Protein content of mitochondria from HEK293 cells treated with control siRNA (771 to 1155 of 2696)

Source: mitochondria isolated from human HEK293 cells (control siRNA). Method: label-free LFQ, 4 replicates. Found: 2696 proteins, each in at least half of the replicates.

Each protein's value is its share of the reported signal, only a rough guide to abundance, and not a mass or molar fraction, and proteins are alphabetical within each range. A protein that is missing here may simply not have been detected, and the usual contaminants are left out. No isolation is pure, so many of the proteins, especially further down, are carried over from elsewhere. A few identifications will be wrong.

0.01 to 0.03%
Gene	Annotated in
ABHD11	mitochondrion
ACSF3	mitochondrion
ACSL1	mitochondrion and peroxisome
ACTR3	cytoplasm and cytoskeleton
AFDN	cell junction and adherens junction
AHCY	cytoplasm and melanosome
ALDH3A2	microsome membrane and endoplasmic reticulum
ALG1	endoplasmic reticulum
AP2A1	cell membrane and membrane
AP2A2	cell membrane and membrane
APOOL	mitochondrion
APP	cell membrane and membrane
ARF6	cytoplasm and cytosol
ASAH1	lysosome and secreted
ATP1B1	cell membrane and apical cell membrane
BANF1	nucleus and chromosome
BCKDK	mitochondrion
CAPZA1	cytoplasm and cytoskeleton
CAV1	Golgi and cell membrane
CBR1	cytoplasm
CDH2	cell membrane and sarcolemma
CDK1	nucleus and cytoplasm
CDK5RAP1	mitochondrion
CHCHD5	mitochondrion
CISD2	endoplasmic reticulum and mitochondrion
CLPTM1	membrane
CMC1	mitochondrion
COLGALT1	endoplasmic reticulum
COMTD1	membrane
COQ3	mitochondrion
COQ7	mitochondrion and nucleus
CORO1C	cell membrane and cell projection
CTSL	lysosome and apical cell membrane
CYB5A	endoplasmic reticulum and microsome membrane
CYFIP2	cytoplasm and nucleus
DBN1	cytoplasm and cell projection
DDRGK1	endoplasmic reticulum
DDX5	nucleus and nucleolus
DHX9	nucleus and nucleoplasm
DLG1	cell membrane and basolateral cell membrane
DNAJB11	endoplasmic reticulum
DNAJC19	mitochondrion
DNASE2	lysosome
DTYMK	
DUT	nucleus and mitochondrion
EBP	endoplasmic reticulum and nucleus
ECHDC1	cytoplasm and cytosol
EEF1B2	
EEF1D	nucleus
EHD1	recycling endosome membrane and early endosome membrane
EIF4G1	cytoplasm and nucleus
EMD	nucleus
ERO1A	endoplasmic reticulum and Golgi
ETHE1	cytoplasm and nucleus
FAM3C	secreted and cytoplasmic vesicle
FDX1	mitochondrion
FKBP10	endoplasmic reticulum
FKBP1A	cytoplasm and cytosol
FKBP3	nucleus
FKBP4	cytoplasm and cytosol
FMC1/LUC7L2	mitochondrion
FOXRED1	mitochondrion
FTL	cytoplasmic vesicle and autophagosome
G3BP1	cytoplasm and cytosol
GALNT2	Golgi and secreted
GARS1	cytoplasm and cell projection
GATB	mitochondrion
GATC	mitochondrion
GLB1	lysosome and cytoplasm
GLG1	Golgi and cytoplasm
GLO1	
GNAI2	cytoplasm and cytoskeleton
GNG12	cell membrane
GPX1	cytoplasm and mitochondrion
GRHPR	
GRPEL2	mitochondrion
GUK1	photoreceptor inner segment and cytoplasm
H2BC13/H2BC14/H2BC15/…	nucleus and chromosome
HDHD3	
HDLBP	cytoplasm and nucleus
HINT1	cytoplasm and nucleus
HLA-C	cell membrane and endoplasmic reticulum
HMGB2	nucleus and chromosome
HMOX2	microsome membrane and endoplasmic reticulum
HNRNPA3	nucleus
HNRNPC	nucleus
HNRNPD	nucleus and cytoplasm
IARS1	cytoplasm and cytosol
IDI1	peroxisome
IGF2BP1	nucleus and cytoplasm
IKBIP	endoplasmic reticulum
ILF3	nucleus and nucleolus
IQGAP2	
ISCU	mitochondrion and cytoplasm
KHDRBS1	nucleus and cytoplasm
KHSRP	nucleus and cytoplasm
KIF14	nucleus and cytoplasm
KIF5B	cytoplasm and cytoskeleton
KPNA2	cytoplasm and nucleus
KRAS	cell membrane and endomembrane system
KRT18	nucleus and cytoplasm
KRT19	
KYAT3	
L2HGDH	mitochondrion
LACTB2	mitochondrion
LAMB1	secreted and extracellular space
LAMC1	secreted and extracellular space
LAMTOR1	lysosome and late endosome membrane
LAMTOR5	lysosome and cytoplasm
LBR	nucleus and endoplasmic reticulum
LIMA1	cytoplasm and cell junction
LSS	endoplasmic reticulum
LYPLA1	cytoplasm and cell membrane
MACF1	cytoplasm and cytoskeleton
MAIP1	mitochondrion
MANF	secreted and endoplasmic reticulum
MARS1	cytoplasm and cytosol
MATR3	nucleus
MCU	mitochondrion
MECR	mitochondrion and cytoplasm
MFF	mitochondrion and peroxisome
MICOS13	mitochondrion
MLEC	endoplasmic reticulum
MPC2	mitochondrion
MRPL18	mitochondrion
MRPL2	mitochondrion
MRPL32	mitochondrion
MRPL35	mitochondrion
MRPL51	mitochondrion
MRPL57	mitochondrion
MRPS11	mitochondrion
MRPS12	mitochondrion
MRPS15	mitochondrion
MRPS21	mitochondrion
MT-CO3	mitochondrion
MT-ND1	mitochondrion
MTIF2	mitochondrion
MYO19	mitochondrion and cytoplasm
NAMPT	nucleus and cytoplasm
NAP1L1	nucleus and melanosome
NCSTN	membrane and cytoplasmic vesicle membrane
NDUFA11	mitochondrion
NDUFB3	mitochondrion
NDUFB5	mitochondrion
NDUFC1	mitochondrion
NOA1	mitochondrion
NONO	nucleus and nucleolus
NPC1	late endosome membrane and lysosome
NPEPPS	cytoplasm and cytosol
NSDHL	endoplasmic reticulum and lipid droplet
NSUN4	mitochondrion
NTPCR	
NUCB2	Golgi and membrane
NUP155	nucleus and nuclear pore complex
NUP205	nucleus and nuclear pore complex
NUP35	nucleus and nuclear pore complex
NUP62	nucleus and nuclear pore complex
NUP93	nucleus and nuclear pore complex
OCLN	cell membrane and cell junction
OSBPL8	endoplasmic reticulum and nucleus
P4HA1	endoplasmic reticulum
PAICS	
PALS2	membrane
PDCD6IP	cytoplasm and cytosol
PDF	mitochondrion
PDLIM1	cytoplasm and cytoskeleton
PDPR	mitochondrion
PGRMC2	membrane and nucleus
PKP2	nucleus and cell junction
PLBD2	lysosome
PLXNB2	cell membrane
PRCP	lysosome
PREPL	cytoplasm and cytosol
PTBP1	nucleus
PTCD1	mitochondrion
PTPN1	endoplasmic reticulum
PTRH2	mitochondrion
RAB35	cell membrane and membrane
RANBP1	
RAP2A	midbody and cell projection
RARS2	mitochondrion
RBBP7	nucleus
RDH13	mitochondrion
RIDA	cytoplasm and nucleus
RMDN1	cytoplasm and cytoskeleton
RPL11	nucleus and nucleolus
RPL14	cytoplasm
RPL18A	cytoplasm
RPL22	cytoplasm
RPL23	cytoplasm
RPL23A	cytoplasm and nucleus
RPL24	cytoplasm
RPL29	cytoplasm
RPL31	cytoplasm
RPS10/RPS10P5	cytoplasm and nucleus
RPS12	cytoplasm and nucleus
RPS14	cytoplasm and nucleus
RPS18	cytoplasm
RPS19	cytoplasm and nucleus
RPS4X	cytoplasm and nucleus
RPS5	cytoplasm and nucleus
RPS7	cytoplasm and cytoskeleton
RPS8	cytoplasm and membrane
RTN3	endoplasmic reticulum and Golgi
RTN4IP1	mitochondrion
SACM1L	endoplasmic reticulum and Golgi
SARM1	cytoplasm and cell projection
SCAMP3	membrane
SCCPDH	
SDCBP	cell junction and focal adhesion
SDF4	Golgi and cytoplasm
SDHAF3	mitochondrion
SEC22B	endoplasmic reticulum and Golgi
SEC61A1	endoplasmic reticulum
SEC61B	endoplasmic reticulum
SFPQ	nucleus and cytoplasm
SLC25A19	mitochondrion
SLC25A22	mitochondrion
SMC1A	nucleus and chromosome
SPCS2	endoplasmic reticulum
SQOR	mitochondrion
SRPRA	endoplasmic reticulum
STMN1	cytoplasm and cytoskeleton
STX7	early endosome membrane
STXBP3	cytoplasm and cytosol
SUB1	nucleus
SURF4	endoplasmic reticulum and Golgi
SYNJ2BP	mitochondrion
TDRKH	cytoplasm and mitochondrion
TFB1M	mitochondrion
TIMM21	mitochondrion
TMED10	endoplasmic reticulum and Golgi
TMEM65	cell membrane and mitochondrion
TMX1	endoplasmic reticulum and mitochondrion
TOMM7	mitochondrion
TOP2A	cytoplasm and nucleus
TOR1AIP2	endoplasmic reticulum and nucleus
TRABD	
TRIAP1	mitochondrion
TRMU	mitochondrion
TRNT1	mitochondrion and cytoplasm
TXN	nucleus and cytoplasm
TXNDC12	endoplasmic reticulum
UBA1	cytoplasm and mitochondrion
UBE2I	nucleus and cytoplasm
UBE2L3/UBE2L5	nucleus and cytoplasm
VCL	cell membrane and cell junction
XRCC6	nucleus and chromosome
YARS1	cytoplasm and nucleus
YES1	cell membrane and cytoplasm
YWHAQ	cytoplasm

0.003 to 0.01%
Symbol	Annotated in
AAAS	nucleus and nuclear pore complex
ABAT	mitochondrion
ACAA1	peroxisome
ACADS	mitochondrion
AKAP12	cytoplasm and cell cortex
ALCAM	cell membrane and cell projection
AP2M1	cell membrane and membrane
APEX1	nucleus and nucleolus
ARHGDIA	cytoplasm
ARMC10	endoplasmic reticulum and mitochondrion
ATP5IF1	mitochondrion
ATP6V0D1	membrane and lysosome
ATPAF2	mitochondrion
BAX	mitochondrion and cytoplasm
BOLA3	mitochondrion
CAND1	cytoplasm and nucleus
CAP1	cell membrane
CHP1	nucleus and cytoplasm
CLCC1	endoplasmic reticulum
COA1	mitochondrion
COQ6	mitochondrion and Golgi
COX11	mitochondrion
CSRP2	nucleus
CTSA	lysosome
CTSZ	lysosome
DAD1	endoplasmic reticulum
DDX39B	nucleus and cytoplasm
DNAJA1	membrane and cytoplasm
DPYSL2	cytoplasm and cytosol
DYNC1I2	cytoplasm and cytoskeleton
EHD4	early endosome membrane and recycling endosome membrane
EPPK1	cytoplasm and cytoskeleton
ESYT2	cell membrane and endoplasmic reticulum
FAM210B	mitochondrion
FHL1	cytoplasm and nucleus
FIS1	mitochondrion and peroxisome
GALNT7	Golgi
GCN1	cytoplasm
GNAI3	cytoplasm and cell membrane
GRN	secreted and lysosome
GUF1	mitochondrion
HEBP1	cytoplasm
HPRT1	cytoplasm
HSCB	cytoplasm and mitochondrion
HSD17B8	mitochondrion
HSPA4	cytoplasm
ILVBL	endoplasmic reticulum
ISCA1	mitochondrion
LIPA	lysosome
LLGL1	early endosome membrane and Golgi
MAOA	mitochondrion
MAPRE1	cytoplasm and cytoskeleton
MARCHF5	mitochondrion and endoplasmic reticulum
MPC1	mitochondrion
MRE11	nucleus and chromosome
MRPL21	mitochondrion
MRPL22	mitochondrion
MRS2	mitochondrion
MSRB2	mitochondrion
MT-ND5	mitochondrion
MTCH1	mitochondrion
MTFP1	mitochondrion
MTO1	mitochondrion
MTRF1L	mitochondrion
MTX3	mitochondrion
NACA	cytoplasm and nucleus
NCAM1	cell membrane and secreted
NCLN	endoplasmic reticulum
NDRG1	cytoplasm and cytosol
NENF	secreted and extracellular space
NLRX1	mitochondrion
NPTN	cell membrane and postsynaptic density
NT5DC3	
NUDC	cytoplasm and cytoskeleton
NUP107	nucleus and nuclear pore complex
OPA3	mitochondrion
PACSIN2	cytoplasm and cytoskeleton
PARS2	mitochondrion
PCNA	nucleus
PDCD5	
PDK2	mitochondrion
PFKP	cytoplasm
PICALM	cell membrane and membrane
PISD	mitochondrion and cytoplasm
PKN2	cytoplasm and nucleus
PLGRKT	cell membrane
POLG2	mitochondrion
PPP2CA	cytoplasm and nucleus
QTRT1	cytoplasm and mitochondrion
RAB1A	Golgi and endoplasmic reticulum
RAB9A	cell membrane and endoplasmic reticulum
RAD50	nucleus and chromosome
RALA	cell membrane and cleavage furrow
REEP5	endoplasmic reticulum and sarcoplasmic reticulum membrane
RNASET2	secreted and lysosome
RPL13A/RPL13AP3	cytoplasm
RPL32	cytoplasm
RPL9	cytoplasm
RPS13	cytoplasm and nucleus
RPS15	cytoplasm
RPS20	cytoplasm
RPS21	cytoplasm and cytosol
RPS25	cytoplasm
RPS6	cytoplasm and nucleus
RPUSD3	mitochondrion
RUVBL1	nucleus and nucleoplasm
SCPEP1	secreted
SEPTIN2	cytoplasm and cytoskeleton
SEPTIN7	cytoplasm and chromosome
SET/SETSIP	cytoplasm and cytosol
SFXN2	mitochondrion
SPG7	mitochondrion
ST13/ST13P5/ST13P4	cytoplasm
STIP1	cytoplasm and nucleus
STT3B	endoplasmic reticulum
STX12	endosome membrane and Golgi
TBCA	cytoplasm and cytoskeleton
TEFM	mitochondrion
TFB2M	mitochondrion
TIMM17A	mitochondrion
TIMM17B	mitochondrion
TIMM29	mitochondrion
TM9SF2	endosome membrane and Golgi
TMED2	cytoplasmic vesicle membrane and cytoplasmic vesicle
TMED9	endoplasmic reticulum and Golgi
TMEM11	mitochondrion
TRIM28	nucleus
TRUB1	nucleus and cytoplasm
TSPAN3	membrane
TUBA1C	cytoplasm and cytoskeleton
TWNK	mitochondrion
UGGT1	endoplasmic reticulum
XPO1	cytoplasm and nucleus
XRCC5	nucleus and nucleolus